== BTK (Tyrosine-protein kinase BTK), Homo sapiens ==

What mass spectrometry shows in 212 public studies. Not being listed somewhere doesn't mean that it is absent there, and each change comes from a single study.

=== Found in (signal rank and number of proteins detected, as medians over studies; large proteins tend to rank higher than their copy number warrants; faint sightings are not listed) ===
• high-grade glioma; rank 110 of 4600 (1 study)
• skin mast cells; rank 250 of 2900 (1 study)
• adipose tissue mast cells; rank 250 of 3000 (1 study)
• NALM-6 cells; rank 420 of 8100 (1 study)
• skin-derived mast cells; rank 370 of 4100 (1 study)
• B cells; rank 390 of 4400 (2 studies, 240 to 540)
• blood platelets; rank 270 of 1900 (3 studies, 190 to 280)
• UT-7 cells; rank 490 of 5900 (1 study)
• platelets; rank 360 of 3100 (7 studies, 99 to 700)
• JeKo-1 cells; rank 520 of 5500 (1 study)
• pleura; rank 530 of 5500 (1 study)
• chronic lymphocytic leukemia cells; rank 490 of 3800 (3 studies, 310 to 1000)
• lymphoblastoid cells; rank 490 of 3600 (2 studies, 460 to 520)
• HMy2.C1R cells; rank 720 of 7700 (1 study)
• naive B cells; rank 510 of 3300 (2 studies, 440 to 580)
• RS4;11 cells; rank 680 of 5800 (1 study)
• U1 cells (Homo sapiens with Human immunodeficiency virus 1); rank 740 of 6400 (1 study)
• SET-2 cells; rank 720 of 5900 (1 study)
• U937 cells; rank 710 of 5400 (6 studies, 480 to 1400)
• HEL92.1.7 cells; rank 800 of 5800 (1 study)
• OCI-Ly1 cells; rank 930 of 7900 (1 study)
• KBM-7 cells; rank 980 of 7500 (1 study)
• THP-1 macrophages (Homo sapiens with Vaccinia virus); rank 970 of 7200 (1 study)
• PLB-985 cells; rank 880 of 5900 (1 study)
• KG-1 cells; rank 900 of 6000 (1 study)
• peripheral blood mononuclear cells; rank 930 of 6100 (4 studies, 540 to 1400)
• MEG-01 cells; rank 1100 of 7300 (2 studies)
• THP-1 cells (Homo sapiens with Semliki Forest virus); rank 930 of 4900 (1 study)
• AML cells; rank 1000 of 5800 (4 studies, 920 to 1900)
• SIG-M5 cells; rank 1000 of 5800 (1 study)
• Kasumi-1 cells; rank 900 of 4500 (3 studies, 730 to 1100)
• SD-1 cells; rank 1000 of 5700 (1 study)
• HEL cells; rank 1000 of 5500 (1 study)
• SKM-1 cells; rank 1100 of 6000 (1 study)
• ME-1 cells; rank 1000 of 5800 (1 study)
• OCI-AML2 cells; rank 1000 of 5200 (2 studies, 920 to 1100)
• EOL-1 cells; rank 1100 of 5900 (1 study)
• OCI-AML5 cells; rank 1200 of 5900 (1 study)
• Burkitt lymphoma tumor; rank 1100 of 4900 (1 study)
• intermediate monocytes; rank 1100 of 4100 (1 study)
• OCI-AML3 cells; rank 1100 of 4300 (3 studies, 800 to 1700)
• MUTZ-3 cells; rank 1100 of 4200 (1 study)
• AML blasts; rank 1300 of 5800 (2 studies, 1200 to 1300)
• HL-60 cells; rank 1200 of 4800 (4 studies, 430 to 1600)
• ML-2 cells; rank 1300 of 5800 (1 study)
• melanoma; rank 1500 of 7300 (1 study)
• MM6 cells; rank 1400 of 5900 (1 study)
• iPSC-derived microglia; rank 1200 of 4800 (4 studies, 860 to 1600)
• Mono-Mac-6 cells; rank 1400 of 6000 (1 study)
• NB4 cells; rank 1300 of 4900 (2 studies, 1000 to 1500)
• MOLM-13 cells; rank 1400 of 5800 (3 studies, 1400 to 1900)
• blood plasma; rank 610 of 1100 (2 studies, 530 to 690)
• tonsil; rank 1300 of 5000 (1 study)
• microglia; rank 1600 of 7200 (1 study)
• C1R cells; rank 880 of 2200 (1 study)
• CD34+ hematopoietic stem/progenitor cells; rank 1600 of 7000 (1 study)
• CD34+ bone marrow cells; rank 1300 of 4100 (1 study)
• MV4-11 cells; rank 1600 of 6300 (6 studies, 1200 to 2100)
• K562 cells; rank 1600 of 5900 (23 studies, middle half 1000 to 1800)
• monocyte-derived dendritic cells; rank 950 of 2100 (1 study)
• SEM cells; rank 1900 of 8100 (1 study)
• blood serum; rank 760 of 1300 (1 study)
• PL-21 cells; rank 1600 of 5700 (1 study)
• THP-1 macrophages; rank 1500 of 4900 (7 studies, 670 to 2300)
• peripheral blood leukemia cells; rank 1600 of 5600 (3 studies, 1600 to 1700)
• Ramos cells; rank 1500 of 4500 (5 studies, 770 to 2100)
• peripheral blood AML blasts; rank 1700 of 5500 (1 study)
• low-density neutrophils; rank 1300 of 3200 (1 study)
• leukemic stem/progenitor cells; rank 2000 of 7800 (1 study)
• THP-1 cells; rank 1600 of 5100 (15 studies, middle half 1100 to 1900)
• bronchoalveolar lavage fluid; rank 1300 of 3200 (2 studies, 1200 to 1400)
• monocytes (Homo sapiens with Zika virus); rank 1200 of 2800 (1 study)
• occipital artery; rank 1500 of 4200 (1 study)
• hematopoietic stem cells; rank 1400 of 3500 (1 study)
• OCI cells; rank 1300 of 2900 (1 study)
• peripheral blood leukocytes; rank 1500 of 4100 (1 study)
• sputum; rank 1100 of 2200 (2 studies, 1100 to 1200)
• THP-1 cells (Homo sapiens with Mycobacterium marinum); rank 1400 of 3100 (1 study)
• blood neutrophils; rank 1600 of 3900 (8 studies, middle half 1400 to 1900)
• bone marrow plasma cells; rank 1800 of 4900 (2 studies, 1300 to 2200)
• mobilized peripheral blood CD34+ cells; rank 2300 of 8300 (1 study)
• monocytes; rank 1400 of 2900 (4 studies, 1200 to 1700)
• macrophages; rank 1600 of 3600 (2 studies, 1400 to 1700)
• H460 cells; rank 2100 of 6500 (1 study)
• monocyte-derived macrophages; rank 1900 of 5000 (8 studies, middle half 1500 to 2100)
• T2 cells; rank 1800 of 4700 (1 study)
• mature monocyte-derived dendritic cells; rank 1700 of 3800 (1 study)
• lung tumor; rank 2300 of 6600 (3 studies, 940 to 4500)
• iPSC-derived macrophages; rank 1900 of 4500 (4 studies, 1600 to 2300)
• monocyte-derived mature dendritic cells; rank 1800 of 3900 (1 study)
• RPMI-8226 cells; rank 2300 of 6200 (2 studies, 1600 to 3100)
• bone marrow leukemic blasts; rank 1400 of 2200 (1 study)
• monocyte-derived mature dendritic cells (Homo sapiens with Human alphaherpesvirus 2); rank 1800 of 3900 (1 study)
• neutrophils; rank 1700 of 3100 (4 studies, 1100 to 2000)
• circulating osteoprogenitor cells; rank 1600 of 2900 (1 study)
• mature monocyte-derived dendritic cells (Homo sapiens with human herpesvirus 2); rank 1900 of 3800 (1 study)
• lung; rank 3300 of 9800 (2 studies, 2600 to 4000)
• acute myeloid leukemia cells; rank 2300 of 4300 (1 study)
• synovial membrane; rank 2900 of 7000 (1 study)
• blood; rank 2100 of 3400 (1 study)
• T cells; rank 2100 of 3400 (1 study)
• imBMEP-A cells; rank 2100 of 3500 (1 study)
• MM.1S cells; rank 3100 of 7100 (2 studies, 1500 to 4600)
• mesenchymal stem cells; rank 3200 of 7500 (1 study)
• vertebra; rank 2800 of 5700 (1 study)
• monocyte-derived mature dendritic cells (Homo sapiens with Human alphaherpesvirus 1); rank 2300 of 3900 (1 study)
• colon; rank 2800 of 5600 (2 studies, 1400 to 4200)
• vertebra bone marrow; rank 2800 of 5400 (1 study)
• KCNR cells; rank 3600 of 8700 (1 study)
• skull; rank 2800 of 5100 (1 study)
• pelvis; rank 3000 of 5400 (1 study)
• temporal artery; rank 2800 of 4200 (1 study)
• pelvis bone marrow; rank 3300 of 5500 (1 study)
• colon mucosa; rank 3200 of 4900 (1 study)
• Mast97 cells; rank 4300 of 8700 (1 study)
• pancreatic tumor; rank 4400 of 8200 (2 studies, 4100 to 4800)
• breast tumor; rank 4100 of 6700 (1 study)
• cultured cancer cells; rank 4600 of 8300 (1 study)
• MAST109 cells; rank 5200 of 8700 (1 study)
• LS1034 cells; rank 5400 of 7900 (1 study)
• LP-1 cells; rank 5600 of 8100 (1 study)
• head and neck squamous cell carcinoma tumor; rank 6300 of 9200 (1 study)
• colorectal tumor; rank 6700 of 10000 (1 study)

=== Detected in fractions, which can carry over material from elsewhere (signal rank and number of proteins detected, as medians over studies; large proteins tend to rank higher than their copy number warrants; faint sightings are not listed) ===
• BEL-1 cells, cell surface; rank 290 of 2300 (1 study)
• platelets, secretome; rank 290 of 1900 (1 study)
• K562 cells, NP-40-soluble fraction; rank 620 of 5400 (1 study)
• KBM-7 cells, chromatin; rank 560 of 3200 (1 study)
• KOPN-8 cells, cell surface; rank 460 of 2100 (1 study)
• U937 cells, culture medium; rank 500 of 2100 (1 study)
• BV-173 cells, cell surface; rank 580 of 2500 (1 study)
• plasma cells, cell surface; rank 780 of 3500 (1 study)
• MEG-01 cells, secretome; rank 680 of 2300 (1 study)
• BLaER1 cells, chromatin; rank 980 of 4800 (1 study)
• MOLM-14 cells, extracellular vesicles; rank 770 of 2800 (1 study)

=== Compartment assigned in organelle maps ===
• cytosol; THP-1 cells

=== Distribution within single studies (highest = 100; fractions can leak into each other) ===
• haematopoietic and lymphoid cancer cell lines 100, biliary tract cancer cell lines 29, liver cancer cell lines 14, large intestine cancer cell lines 14, down to soft tissue cancer cell lines 7
• Kupffer cells 100
• BEL-1 cells cell surface 100, KOPN-8 cells cell surface 62, BV-173 cells cell surface 46, EBV B lymphoblastoid cells cell surface 30, down to REH cells cell surface 10
• UT-7 cells 100, SET-2 cells 69, RS4;11 cells 69, U-937 cells 63, down to KG-1a cells 2
• 380 cells 100, COG-LL-319h cells 99, MN-60 cells 98, Kasumi-10 cells 97, down to A3 cells 13
• K562 cells 100
• MOLM-16 cells 100, K562 cells 87, NOMO-1 cells 33

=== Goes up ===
• 14 days on 2D polystyrene vs day 0 [CD34-positive hematopoietic stem cells from mobilized peripheral blood of healthy donors, expanded in vitro]: 2.5-fold (n=4)
• 14 days on 3D PDMS scaffolds vs day 0 [CD34-positive hematopoietic stem cells from mobilized peripheral blood of healthy donors, expanded in vitro]: 2.8-fold (n=4)
• sodium butyrate plus IL-5 (5 days) vs undifferentiated [human HL-60 clone 15 cells]: 1.6-fold (n=4)
• 1 mM FAC vs untreated [human Huh7 hepatoma cells]: 1.9-fold (n=4)
• 10 mM FAC vs untreated [human Huh7 hepatoma cells]: 1.9-fold (n=4)
• 10 mM FAC with copper vs untreated [human Huh7 hepatoma cells]: 2-fold (n=4)
• imatinib-resistant ImR vs parental K562, both drug-free [human K562 chronic myeloid leukemia cells and their imatinib-resistant derivative ImR]: 1.4-fold (n=4)
• dexamethasone plus spironolactone 10 µM vs solvent control [human MM1.S multiple myeloma cells]: 1.9-fold (n=4)
• periprosthetic joint infection vs non-infectious arthroplasty failure [sonicate fluid from arthroplasty components removed at revision surgery from people]: 4.4-fold (n=24)
• reconditioning with whole blood vs decellularized [tissue-engineered human veins]: 1.7-fold (n=15)

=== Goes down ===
• adrenocortical tumour vs normal adrenal tissue [adrenal gland tissue from children]: 1.7-fold (n=32)
• EBV infection (4 days) vs uninfected [primary B cells isolated from human peripheral blood and cultured]: 1.4-fold (n=3)
• EBV infection (7 days) vs uninfected [primary B cells isolated from human peripheral blood and cultured]: 1.7-fold (n=3)
• EBV infection (14 days) vs uninfected [primary B cells isolated from human peripheral blood and cultured]: 1.9-fold (n=3)
• EBV infection (28 days) vs uninfected [primary B cells isolated from human peripheral blood and cultured]: 2.1-fold (n=3)
• 24 h after induction vs uninduced, both DMSO vehicle [chromatin fraction of human BLaER1 cells]: 1.6-fold (n=3)
• DD-03-171 (3 µM, 20 h) vs DMSO [washed human blood platelets incubated in platelet-rich plasma]: 13-fold (n=3)
• DD-04-15 (3 µM, 20 h) vs DMSO [washed human blood platelets incubated in platelet-rich plasma]: 9.6-fold (n=3)
• TL12-186 (3 µM, 20 h) vs DMSO [washed human blood platelets incubated in platelet-rich plasma]: 15-fold (n=3)
• day 7 vs day 0 of differentiation [human imBMEP-A immortalized bone marrow erythroid progenitor cells]: 2.6-fold (n=8)
• classical Hodgkin lymphoma cells vs germinal centre B cells [laser-microdissected cells from FFPE lymph node tissue of a patient with composite lymphoma]: 2.7-fold (n=4, technical repeats)
• classical Hodgkin lymphoma cells vs small lymphocytic lymphoma cells [laser-microdissected cells from FFPE lymph node tissue of a patient with composite lymphoma]: 2.2-fold (n=4, technical repeats)
• 100 nM crenolanib vs DMSO control [extracellular vesicles secreted by human MOLM-14 acute myeloid leukemia cells]: 1.6-fold (n=3)
• 10 nM crenolanib plus 50 nM HPI-1 vs DMSO control [extracellular vesicles secreted by human MOLM-14 acute myeloid leukemia cells]: 1.5-fold (n=3)
• BTK PROTAC 14 (0.625 uM, 24 h) vs DMSO [human RAMOS cells]: 2.4-fold (n=3)
• PMA-differentiated M0 macrophages vs undifferentiated THP-1 monocytes [PMA-differentiated human THP-1 macrophages vs human THP-1 cells]: 1.5-fold (n=3)

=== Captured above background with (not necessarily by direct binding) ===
• TCL1A antibody pull-down vs IgG isotype control [immunoprecipitates from human chronic lymphocytic leukemia cells vs immunoprecipitates from human B-cell lysates]: 2.5-fold (n=3)
• StcE E447D pull-down vs unenriched lysate [StcE E447D mucin pull-downs from human K562 leukemia cell lysate vs human K562 leukemia cell lysate]: 9.8-fold (n=3)
• XO44 probe vs DMSO without probe [streptavidin pull-downs from human MV4-11 cells]: 130-fold (n=2)
• XO44 probe vs no-probe vehicle [XO44 probe pull-downs from human MV4-11 cells]: 5-fold (n=2)
• XO44 probe vs no probe [XO44 probe pull-downs from human MV4-11 cells]: 180-fold (n=2)
• 1 µM XO44 probe vs no probe (DMSO only) [XO44 probe pull-downs from human MV4-11 cells]: 120-fold (n=2)
• probe 9 pull-down vs DMSO [streptavidin pull-downs from human RAMOS cells labelled in cells with an alkyne probe]: 6.9-fold (n=3)
• probe 12 pull-down vs DMSO [streptavidin pull-downs from human RAMOS cells labelled in cells with an alkyne probe]: 13-fold (n=3)

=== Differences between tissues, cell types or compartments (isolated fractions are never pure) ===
• CD8+ T cells vs B cells [Homo sapiens]: quantified only in B cells (n=4)

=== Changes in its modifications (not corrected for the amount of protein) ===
• S179 phosphorylation (Q06187): 30 min anti-IgM stimulation vs unstimulated, both with DMSO solvent [human BL-2 Burkitt lymphoma cells]: 2-fold higher (n=2)
• S180 phosphorylation (Q06187): 30 min anti-IgM stimulation vs unstimulated, both with DMSO solvent [human BL-2 Burkitt lymphoma cells]: 2.3-fold higher (n=2)
• S309 phosphorylation (Q06187): SCF (30 min) vs untreated [human skin-derived mast cells cultured from skin]: 2.1-fold higher (n=3)
• S309 phosphorylation (Q06187): SCF (30 min) vs untreated [human skin-derived mast cells cultured from foreskin tissue]: 2.1-fold higher (n=3)
• S323 phosphorylation (Q06187): 30 min anti-IgM stimulation vs unstimulated, both with DMSO solvent [human BL-2 Burkitt lymphoma cells]: 3.1-fold higher (n=2)
• T552 phosphorylation (Q06187): 30 min anti-IgM stimulation vs unstimulated, both with DMSO solvent [human BL-2 Burkitt lymphoma cells]: 1.6-fold higher (n=2)
• Y134 phosphotyrosine (Q06187): CRP-XL (10 µg/ml, 5 min) vs resting [washed blood platelets from healthy adult volunteers]: 1.7-fold higher (n=5)
• Y134 phosphotyrosine (Q06187): BTK L528W vs wild-type BTK, both DMSO-treated [human TMD8 lymphoma cells expressing BTK]: 1.8-fold lower (n=2)
• Y134 phosphotyrosine (Q06187): pirtobrutinib vs DMSO in wild-type BTK cells [human TMD8 lymphoma cells expressing BTK]: 2.2-fold lower (n=2)
• Y134 phosphotyrosine (Q06187): pirtobrutinib vs DMSO in BTK L528W cells [human TMD8 lymphoma cells expressing BTK]: 3.6-fold lower (n=3)
• Y223 phosphorylation (Q06187): 30 min anti-IgM stimulation vs unstimulated, both with DMSO solvent [human BL-2 Burkitt lymphoma cells]: 1.4-fold higher (n=2)
• Y223 phosphotyrosine (Q06187): CRP-XL (10 µg/ml, 5 min) vs resting [washed blood platelets from healthy adult volunteers]: 1.4-fold higher (n=5)
• Y223 phosphotyrosine (Q06187): BTK L528W vs wild-type BTK, both DMSO-treated [human TMD8 lymphoma cells expressing BTK]: 2.4-fold lower (n=2)
• Y223 phosphotyrosine (Q06187): pirtobrutinib vs DMSO in wild-type BTK cells [human TMD8 lymphoma cells expressing BTK]: 1.6-fold lower (n=2)
• Y223 phosphotyrosine (Q06187): pirtobrutinib vs DMSO in BTK L528W cells [human TMD8 lymphoma cells expressing BTK]: quantified only in L528W DMSO (n=3)
• Y334 phosphotyrosine (Q06187): BTK L528W vs wild-type BTK, both DMSO-treated [human TMD8 lymphoma cells expressing BTK]: 1.6-fold lower (n=2)
• Y334 phosphotyrosine (Q06187): pirtobrutinib vs DMSO in wild-type BTK cells [human TMD8 lymphoma cells expressing BTK]: 2.5-fold lower (n=2)
• Y334 phosphotyrosine (Q06187): pirtobrutinib vs DMSO in BTK L528W cells [human TMD8 lymphoma cells expressing BTK]: 12-fold lower (n=3)
• Y344 phosphotyrosine (Q06187): BTK L528W vs wild-type BTK, both DMSO-treated [human TMD8 lymphoma cells expressing BTK]: 1.8-fold lower (n=2)
• Y344 phosphotyrosine (Q06187): pirtobrutinib vs DMSO in wild-type BTK cells [human TMD8 lymphoma cells expressing BTK]: 2.3-fold lower (n=2)
• Y344 phosphotyrosine (Q06187): pirtobrutinib vs DMSO in BTK L528W cells [human TMD8 lymphoma cells expressing BTK]: quantified only in L528W DMSO (n=3)
• Y361 phosphotyrosine (Q06187): BTK L528W vs wild-type BTK, both DMSO-treated [human TMD8 lymphoma cells expressing BTK]: 1.5-fold lower (n=2)
• Y375 tyrosine phosphorylation (Q06187): CSK inhibitor (120 min) vs DMSO [human TMD8 B-cell lymphoma cells]: 1.5-fold higher (n=3)
• Y392 phosphotyrosine (Q06187): CRP-XL (10 µg/ml, 5 min) vs resting [washed blood platelets from healthy adult volunteers]: 2.3-fold higher (n=5)
• Y392 phosphotyrosine (Q06187): pirtobrutinib vs DMSO in BTK L528W cells [human TMD8 lymphoma cells expressing BTK]: 1.4-fold higher (n=3)
• Y40 phosphorylation (Q06187): imatinib-resistant ImR vs parental K562, both drug-free [human K562 chronic myeloid leukemia cells and their imatinib-resistant derivative ImR]: 1.9-fold higher (n=4)
• Y461 phosphotyrosine (Q06187): BTK L528W vs wild-type BTK, both DMSO-treated [human TMD8 lymphoma cells expressing BTK]: 2-fold lower (n=2)
• Y461 phosphotyrosine (Q06187): pirtobrutinib vs DMSO in wild-type BTK cells [human TMD8 lymphoma cells expressing BTK]: 1.3-fold lower (n=2)
• Y461 phosphotyrosine (Q06187): pirtobrutinib vs DMSO in BTK L528W cells [human TMD8 lymphoma cells expressing BTK]: 1.8-fold lower (n=3)
• Y551 phosphotyrosine (Q06187): CRP-XL (10 µg/ml, 5 min) vs resting [washed blood platelets from healthy adult volunteers]: 1.8-fold higher (n=5)
• Y551 tyrosine phosphorylation (Q06187): CSK inhibitor (15 min) vs DMSO [human DOHH2 B-cell lymphoma cells]: 1.7-fold lower (n=3)
• Y551 tyrosine phosphorylation (Q06187): CSK inhibitor (120 min) vs DMSO [human DOHH2 B-cell lymphoma cells]: 6.1-fold lower (n=3)
• Y551 tyrosine phosphorylation (Q06187): CSK inhibitor (120 min) vs DMSO [human HBL1 B-cell lymphoma cells]: 3.2-fold lower (n=3)
• Y551 tyrosine phosphorylation (Q06187): 3-IB-PP1 (120 min) vs DMSO [human TMD8 B-cell lymphoma cells expressing analog-sensitive CSK-T266G]: 2.2-fold lower (n=2)
• Y551 tyrosine phosphorylation (Q06187): CSK inhibitor (120 min) vs DMSO [human TMD8 B-cell lymphoma cells]: 4.1-fold lower (n=3)